**Aminotransferase (SCO5655), Streptomyces coelicolor**

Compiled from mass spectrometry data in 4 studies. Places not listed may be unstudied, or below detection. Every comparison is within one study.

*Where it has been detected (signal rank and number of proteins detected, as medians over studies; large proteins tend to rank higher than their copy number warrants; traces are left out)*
• cultured cells [rank 790 of 1900 (4 studies, 620 to 1100)]

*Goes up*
• strain 2H1I vs wild type, in Streptomyces coelicolor colonies grown on SFM agar: 1.7× (n=3)
• strain 9H1A vs wild type, in Streptomyces coelicolor colonies grown on SFM agar: 2× (n=3)